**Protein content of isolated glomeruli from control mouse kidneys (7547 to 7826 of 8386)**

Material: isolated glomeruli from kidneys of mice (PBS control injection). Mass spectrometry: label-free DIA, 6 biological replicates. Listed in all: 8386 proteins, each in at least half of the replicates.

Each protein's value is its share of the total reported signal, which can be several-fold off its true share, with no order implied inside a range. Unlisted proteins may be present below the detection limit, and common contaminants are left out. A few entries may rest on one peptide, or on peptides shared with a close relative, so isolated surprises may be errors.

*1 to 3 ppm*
- Aatk (Serine/threonine-protein kinase LMTK1)
- Abca1 (Phospholipid-transporting ATPase ABCA1)
- Abca7 (ATP-binding cassette sub-family A member 7)
- Abcc10 (ATP-binding cassette sub-family C member 10)
- Abcd1 (ATP-binding cassette sub-family D member 1)
- Actn3 (Alpha-actinin-3)
- Ak6 (Adenylate kinase isoenzyme 6)
- Als2cl (ALS2 C-terminal-like protein)
- Angptl3 (Angiopoietin-related protein 3)
- Ankrd12 (Ankyrin repeat domain 12)
- Ankrd50 (ANK_REP_REGION domain-containing protein)
- Aplf (Aprataxin and PNK-like factor)
- Arap1 (Arf-GAP with Rho-GAP domain, ANK repeat and PH domain-containing protein 1)
- Asb9 (Ankyrin repeat and SOCS box protein 9)
- Atp10d (Phospholipid-transporting ATPase VD)
- Atpsckmt (ATP synthase subunit C lysine N-methyltransferase)
- B3GNT2 (N-acetyllactosaminide beta-1,3-N-acetylglucosaminyltransferase 2)
- Bcor (BCL-6 corepressor)
- Bmper (BMP-binding endothelial regulator protein)
- Brpf3 (Bromodomain and PHD finger-containing protein 3)
- Btrc (F-box/WD repeat-containing protein 1A)
- Calhm2 (Calcium homeostasis modulator protein 2)
- Card6 (CARD domain-containing protein)
- Casd1 (N-acetylneuraminate (7)9-O-acetyltransferase)
- Ccdc85b (Coiled-coil domain-containing protein 85B)
- Cdc27 (Cell division cycle protein 27 homolog)
- Cdc42ep3 (Cdc42 effector protein 3)
- Cdk7 (Cyclin-dependent kinase 7)
- Cdr2 (Cerebellar degeneration-related protein 2)
- Cebpz (CCAAT/enhancer-binding protein zeta)
- Cep41 (Centrosomal protein of 41 kDa)
- Chd9 (Chromodomain-helicase-DNA-binding protein 9)
- Chpf2 (Hexosyltransferase)
- Clca3a1 (Calcium-activated chloride channel regulator 3A-1)
- Cldn3 (Claudin-3)
- Cnep1r1 (Nuclear envelope phosphatase-regulatory subunit 1)
- Cnnm4 (Metal transporter CNNM4)
- Cnot8 (CCR4-NOT transcription complex subunit 8)
- Cntln (Centlein)
- Cog6 (Conserved oligomeric Golgi complex subunit 6)
- Col11a2 (Collagen alpha-2(XI) chain)
- Cptp (Ceramide-1-phosphate transfer protein)
- Crtc2 (CREB-regulated transcription coactivator 2)
- Csf1 (Macrophage colony-stimulating factor 1)
- Ctrb1 (Chymotrypsinogen B)
- Cwc25 (Pre-mRNA-splicing factor CWC25 homolog)
- Dapk2 (Death-associated protein kinase 2)
- Dcaf11 (DDB1- and CUL4-associated factor 11)
- Dcaf5 (DDB1- and CUL4-associated factor 5)
- Ddx59 (Probable ATP-dependent RNA helicase DDX59)
- Defa6/Defa9/Defa11/… (Alpha-defensin 6/12)
- Dhx37 (DEAH (Asp-Glu-Ala-His) box polypeptide 37)
- Dhx57 (Putative ATP-dependent RNA helicase DHX57)
- Dicer1 (Endoribonuclease Dicer)
- Dnajb9 (DnaJ homolog subfamily B member 9)
- Dnajc6 (Auxilin)
- Ecd (Protein ecdysoneless homolog)
- Efr3b (Protein EFR3 homolog B)
- Epm2aip1 (EPM2A-interacting protein 1)
- Epx (Eosinophil peroxidase)
- Fam3b (Protein FAM3B)
- Fam83g (Protein FAM83G)
- Fbxl8 (F-box/LRR-repeat protein 8)
- Fgfrl1 (Fibroblast growth factor receptor-like 1)
- Fhip1a (FHF complex subunit HOOK-interacting protein 1A)
- Frmd6 (FERM domain-containing protein 6)
- Fundc1 (FUN14 domain-containing protein 1)
- Ganc (Neutral alpha-glucosidase C)
- Gbp1 (Guanylate-binding protein 1)
- Gca (Grancalcin)
- Gemin2 (Gem-associated protein 2)
- Gfod2 (Glucose-fructose oxidoreductase domain-containing protein 2)
- Gnb5 (Guanine nucleotide-binding protein subunit beta-5)
- Golm2 (Protein GOLM2)
- Golph3l (Golgi phosphoprotein 3-like)
- Gpt (Alanine aminotransferase 1)
- Gramd4 (GRAM domain-containing protein 4)
- Grwd1 (Glutamate-rich WD repeat-containing protein 1)
- Gsdme (Gasdermin-E)
- Gxylt1 (Glucoside xylosyltransferase 1)
- Haspin (Serine/threonine-protein kinase haspin)
- Haus7 (HAUS augmin-like complex subunit 7)
- Herpud2 (Homocysteine-responsive endoplasmic reticulum-resident ubiquitin-like domain member 2 protein)
- Hic1 (Hypermethylated in cancer 1 protein)
- Hmg20b (SWI/SNF-related matrix-associated actin-dependent regulator of chromatin subfamily E member 1-related)
- Hps6 (BLOC-2 complex member HPS6)
- Ibtk (Inhibitor of Bruton tyrosine kinase)
- Ice1 (Little elongation complex subunit 1)
- Icoslg (ICOS ligand)
- Ifi211 (Interferon-activable protein 211)
- Ift172 (Intraflagellar transport protein 172 homolog)
- Ighv9-2 (Ig-like domain-containing protein)
- Igkv16-104 (Ig-like domain-containing protein)
- Igkv4-72 (Ig-like domain-containing protein)
- Igkv4-86 (Ig kappa chain V-VI region XRPC 44)
- Iglc1 (Ig lambda-1 chain C region)
- Ikbip (Inhibitor of nuclear factor kappa-B kinase-interacting protein)
- Ing1 (Inhibitor of growth protein 1)
- Ino80e (INO80 complex subunit E)
- Ints10 (Integrator complex subunit 10)
- Isg20 (Interferon-stimulated gene 20 kDa protein)
- Islr (Immunoglobulin superfamily containing leucine-rich repeat protein)
- Jade2 (E3 ubiquitin-protein ligase Jade-2)
- Kansl1l (KAT8 regulatory NSL complex subunit 1-like protein)
- Kat5 (Histone acetyltransferase KAT5)
- Kazald1 (Kazal-type serine protease inhibitor domain-containing protein 1)
- Kcnq1 (Potassium voltage-gated channel subfamily KQT member 1)
- Kif3a (Kinesin-like protein KIF3A)
- Kmt2e (Inactive histone-lysine N-methyltransferase 2E)
- Kmt5a (N-lysine methyltransferase KMT5A)
- Lbp (Lipopolysaccharide-binding protein)
- Lnx2 (Ligand of Numb protein X 2)
- Lypd6 (Ly6/PLAUR domain-containing protein 6)
- Lysmd1/Lysmd2 (LysM and putative peptidoglycan-binding domain-containing protein 1)
- Mafb (Transcription factor MafB)
- Map3k15 (Mitogen-activated protein kinase kinase kinase 15)
- Map4k5 (Mitogen-activated protein kinase kinase kinase kinase 5)
- Marf1 (Meiosis regulator and mRNA stability factor 1)
- Mark4 (MAP/microtubule affinity-regulating kinase 4)
- Mau2 (MAU2 chromatid cohesion factor homolog)
- Mb21d2 (Nucleotidyltransferase MB21D2)
- Mdn1 (Midasin)
- Med21 (Mediator of RNA polymerase II transcription subunit 21)
- Med26 (Mediator of RNA polymerase II transcription subunit 26)
- MGI:1913617 (Uncharacterized protein C19orf47 homolog)
- MGI:1915614 (UPF0561 protein C2orf68 homolog)
- MGI:2140466 (Uncharacterized protein C1orf50 homolog)
- MGI:2444831 (Required for drug-induced death protein 1)
- Mindy2 (Ubiquitin carboxyl-terminal hydrolase MINDY-2)
- Mitf (Microphthalmia-associated transcription factor)
- Mlxip (MLX-interacting protein)
- Mmp2 (72 kDa type IV collagenase)
- Mon1a (Vacuolar fusion protein MON1 homolog A)
- Mthfd2 (Bifunctional methylenetetrahydrofolate dehydrogenase/cyclohydrolase, mitochondrial)
- Myo1g (Unconventional myosin-Ig)
- Myom2 (Myomesin 2)
- Naa30 (N-alpha-acetyltransferase 30)
- Nab1 (NGFI-A-binding protein 1)
- Nadsyn1 (Glutamine-dependent NAD(+) synthetase)
- Nav1 (Neuron navigator 1)
- Nbeal2 (Neurobeachin-like protein 2)
- Nbr1 (Next to BRCA1 gene 1 protein)
- Ncaph2 (Condensin-2 complex subunit H2)
- Nek4 (Serine/threonine-protein kinase Nek4)
- Neu3 (Sialidase-3)
- Nf1 (Neurofibromin)
- Nfkbia (NF-kappa-B inhibitor alpha)
- Noc3l (Nucleolar complex protein 3 homolog)
- Nol12 (Nucleolar protein 12)
- Npat (Protein NPAT)
- Nr1h4 (Bile acid receptor)
- Nrp2 (Neuropilin-2)
- Nsmce1 (Non-structural maintenance of chromosomes element 1 homolog)
- Nudt14 (Uridine diphosphate glucose pyrophosphatase NUDT14)
- Orc3 (Origin recognition complex subunit 3)
- Osmr (Oncostatin-M-specific receptor subunit beta)
- P01670 (Ig kappa chain V-III region PC 6684)
- Parp2 (Poly [ADP-ribose] polymerase 2)
- Pax1 (Paired box protein Pax-1)
- Pcdh18 (Protocadherin 18)
- Per1 (Period circadian protein homolog 1)
- Pglyrp1 (Peptidoglycan recognition protein 1)
- Phf8 (Histone lysine demethylase PHF8)
- Pigp (Phosphatidylinositol N-acetylglucosaminyltransferase subunit P)
- Pitpnm3 (Membrane-associated phosphatidylinositol transfer protein 3)
- Pja2 (E3 ubiquitin-protein ligase Praja-2)
- Plce1 (1-phosphatidylinositol 4,5-bisphosphate phosphodiesterase epsilon-1)
- Plek (Pleckstrin)
- Plekhg5 (Pleckstrin homology domain-containing family G member 5)
- Poli (DNA polymerase iota)
- Ppfia2 (Liprin-alpha-2)
- Ppp1r37 (Protein phosphatase 1 regulatory subunit 37)
- Ppp3r1 (Calcineurin subunit B type 1)
- Prkar1b (cAMP-dependent protein kinase type I-beta regulatory subunit)
- Prmt9 (Protein arginine N-methyltransferase 9)
- Procr (Endothelial protein C receptor)
- Proser2 (Proline and serine-rich protein 2)
- Psapl1 (Proactivator polypeptide-like 1)
- Pstpip2 (Proline-serine-threonine phosphatase-interacting protein 2)
- Ptdss1 (Phosphatidylserine synthase 1)
- Pygl (Glycogen phosphorylase, liver form)
- Qsox1 (Sulfhydryl oxidase 1)
- Rabepk (Rab9 effector protein with kelch motifs)
- Rasl12 (Ras-like protein family member 12)
- Ret (Proto-oncogene tyrosine-protein kinase receptor Ret)
- Ripk3 (Receptor-interacting serine/threonine-protein kinase 3)
- Rnaseh2a (Ribonuclease H2 subunit A)
- Rnaseh2c (Ribonuclease H2 subunit C)
- Rnf123 (E3 ubiquitin-protein ligase RNF123)
- Rnf25 (E3 ubiquitin-protein ligase RNF25)
- Rngtt (mRNA-capping enzyme)
- Rtp3 (Receptor-transporting protein 3)
- S1pr1 (Sphingosine 1-phosphate receptor 1)
- Samd4a (Protein Smaug homolog 1)
- Scg5 (Neuroendocrine protein 7B2)
- Sema3a (Semaphorin-3A)
- Sema4c (Semaphorin-4C)
- Serac1 (Protein SERAC1)
- Serpina10 (Protein Z-dependent protease inhibitor)
- Serpinb6b (SERPIN domain-containing protein)
- Setdb2 (Histone-lysine N-methyltransferase SETDB2)
- Sh2d3c (SH2 domain-containing protein 3C)
- Sirt1 (NAD-dependent protein deacetylase sirtuin-1)
- Slc26a6 (Solute carrier family 26 member 6)
- Slc29a1 (Equilibrative nucleoside transporter 1)
- Slc4a10 (Sodium-driven chloride bicarbonate exchanger)
- Slc9a9 (Sodium/hydrogen exchanger 9)
- Smc4 (Structural maintenance of chromosomes protein 4)
- Smg1 (Serine/threonine-protein kinase SMG1)
- Smim22 (Small integral membrane protein 22)
- Snrk (SNF-related serine/threonine-protein kinase)
- Snx19 (Sorting nexin-19)
- Sowahb (Ankyrin repeat domain-containing protein SOWAHB)
- Sp4 (Transcription factor Sp4)
- Spindoc (Spindlin interactor and repressor of chromatin-binding protein)
- Spink5 (Serine peptidase inhibitor, Kazal type 5)
- Stard4 (StAR-related lipid transfer protein 4)
- Sulf1 (Extracellular sulfatase Sulf-1)
- Susd5 (Sushi domain-containing 5)
- Svs3a (Seminal vesicle secretory protein 3A)
- Sycn (Syncollin)
- Synpo2l (Synaptopodin 2-like protein)
- Sytl4 (Synaptotagmin-like protein 4)
- Taf11 (Transcription initiation factor TFIID subunit 11)
- Tasor2 (Protein TASOR 2)
- Tbc1d20 (TBC1 domain family member 20)
- Tbc1d8b (TBC1 domain family member 8B)
- Tdrd7 (Tudor domain-containing protein 7)
- Tfcp2l1 (Transcription factor CP2-like protein 1)
- Tfdp2 (Transcription factor Dp-2)
- Tlr3 (Toll-like receptor 3)
- Tmem129 (E3 ubiquitin-protein ligase TM129)
- Tmem178a (Transmembrane protein 178A)
- Tmem229a (Transmembrane protein 229A)
- Tmem50a (Transmembrane protein 50A)
- Tmem59 (Transmembrane protein 59)
- Tmem87b (Transmembrane protein 87B)
- Tmem94 (Transmembrane protein 94)
- Tmtc1 (Protein O-mannosyl-transferase TMTC1)
- Tnfaip3 (Tumor necrosis factor alpha-induced protein 3)
- Traf3ip2 (E3 ubiquitin ligase TRAF3IP2)
- Trim12c (Tripartite motif-containing 12C)
- Trim21 (E3 ubiquitin-protein ligase TRIM21)
- Trim26 (Tripartite motif-containing protein 26)
- Trim44 (Tripartite motif-containing protein 44)
- Trmt11 (tRNA (guanine(10)-N(2))-methyltransferase TRMT11)
- Trp53i11 (Tumor protein p53-inducible protein 11)
- Trpc4 (Short transient receptor potential channel 4)
- Tsc1 (Hamartin)
- Tsen54 (tRNA-splicing endonuclease subunit Sen54)
- Ttc17 (Tetratricopeptide repeat protein 17)
- Ttc33 (Tetratricopeptide repeat protein 33)
- Uba52 (Ubiquitin-ribosomal protein eL40 fusion protein)
- Ube4b (Ubiquitin conjugation factor E4 B)
- Ubn2 (Ubinuclein-2)
- Ufsp1 (Ufm1-specific protease 1)
- Uggt2 (UDP-glucose glycoprotein glucosyltransferase 2)
- Ulk3 (Serine/threonine-protein kinase ULK3)
- Vav3 (Guanine nucleotide exchange factor VAV3)
- Vps54 (Vacuolar protein sorting-associated protein 54)
- Vps9d1 (VPS9 domain-containing protein 1)
- Vrk2 (Serine/threonine-protein kinase VRK2)
- Wdr47 (WD repeat-containing protein 47)
- Wdr75 (WD repeat-containing protein 75)
- Wdr83 (WD repeat domain-containing protein 83)
- Wdsub1 (WD repeat, SAM and U-box domain-containing protein 1)
- Xxylt1 (Xyloside xylosyltransferase 1)
- Yif1a (Protein YIF1A)
- Ypel2 (Protein yippee-like 2)
- Zdhhc18 (Palmitoyltransferase ZDHHC18)
- Zer1 (Protein zer-1 homolog)
- Zfc3h1 (Zinc finger, C3H1-type-containing)
- Zfp623 (Brain specific protein 5)
- Zfyve27 (Protrudin)
- Znf260 (Zinc finger protein 260)
- Znf316 (Zinc finger protein 316)
- Znf618 (Zinc finger protein 618)
- Znf629 (Zinc finger protein 629)
- Znf687 (Zinc finger protein 687)
- Zzz3 (ZZ-type zinc finger-containing protein 3)